RDI1 (Rho GDP-dissociation inhibitor) in Saccharomyces cerevisiae

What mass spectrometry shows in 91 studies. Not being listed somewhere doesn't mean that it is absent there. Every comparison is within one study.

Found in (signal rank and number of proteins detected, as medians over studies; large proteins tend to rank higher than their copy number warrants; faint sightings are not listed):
meiotic cells [no. 700 of 2600 (1 study)]
cultured cells [no. 840 of 3000 (81 studies, middle half 670 to 1000)]
colonies [no. 840 of 2500 (1 study)]

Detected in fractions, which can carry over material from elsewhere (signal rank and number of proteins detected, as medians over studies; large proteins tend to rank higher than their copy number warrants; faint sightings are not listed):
cultured cells, vacuoles [no. 280 of 2000 (1 study)]
cultured cells, 12,000 g pellet [no. 380 of 3600 (1 study)]
cultured cells, mitochondria [no. 360 of 2800 (3 studies, 320 to 880)]
cultured cells, 6,000 g pellet [no. 480 of 4000 (1 study)]
cultured cells, 24,000 g pellet [no. 540 of 3400 (1 study)]
cultured cells, soluble fraction [no. 630 of 2700 (2 studies, 500 to 760)]
cultured cells, 3,000 g pellet [no. 780 of 3900 (1 study)]
cultured cells, cytosol [no. 630 of 2600 (1 study)]
cultured cells, chromatin [no. 840 of 4000 (1 study)]
cultured cells, 78,000 g pellet [no. 700 of 2800 (1 study)]
cultured cells, 1,000 g pellet [no. 850 of 3900 (1 study)]
cultured cells, nucleus [no. 820 of 3300 (1 study)]
cultured cells, crude membranes [no. 990 of 3500 (1 study)]

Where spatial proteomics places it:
cytosol [yeast cells]

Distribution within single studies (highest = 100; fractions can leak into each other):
fractions of cultured cells: 30 kDa filter retentate 100, 50 kDa filter retentate 82, 100 kDa filter retentate 40
fractions of cultured cells: 6,000 g pellet 100, 12,000 g pellet 98, 3,000 g pellet 72, 24,000 g pellet 63, down to 78,000 g pellet 35

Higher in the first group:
42 °C for 60 min vs 25 °C, Hsf1-depleted Msn2/4-deleted cells — Saccharomyces cerevisiae cells — 2.7× (n=3)
37 °C for 60 min vs 25 °C, Hsf1-depleted Msn2/4-deleted cells — Saccharomyces cerevisiae cells — 1.6× (n=3)
Hsf1 depletion with Msn2/Msn4 deletion vs control strain, at 42 °C for 30 min — Saccharomyces cerevisiae anchor-away strain cells — 1.6× (n=3)
desiccated and rehydrated soluble fraction vs total lysate — clarified lysate of Saccharomyces cerevisiae BY4742 cells from log-phase culture — 1.8× (n=3)

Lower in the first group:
PAN3 deletion vs wild type — Saccharomyces cerevisiae cells — 1.7× (n=4)

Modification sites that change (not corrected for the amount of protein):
S40 phosphorylation (Q12434): nocodazole mitotic arrest (90 min) vs early S-phase (30 min) after release from G1 — W303 Saccharomyces cerevisiae cells synchronized in G1 with alpha factor and released — 1.3× lower (n=3)
S40 phosphorylation (Q12434): 8 days of starvation vs exponential growth, both untreated — Saccharomyces cerevisiae cells grown in SD medium — 2× higher (n=3)
S40 phosphorylation (Q12434): heat shock vs exponential growth, both untreated — Saccharomyces cerevisiae cells grown in SD medium — 2.8× higher (n=3)
S40 phosphorylation (Q12434): starvation vs exponential growth — Saccharomyces cerevisiae BY4741 cells — 12× higher (n=2)
S5 phosphorylation (Q12434): rapamycin for 1 h vs untreated, in npr1 deletion cells — Saccharomyces cerevisiae cells grown in synthetic dextrose complete medium — 1.5× higher (n=3)
S9 phosphorylation (Q12434): rapamycin for 1 h vs untreated, in npr1 deletion cells — Saccharomyces cerevisiae cells grown in synthetic dextrose complete medium — 1.5× higher (n=3)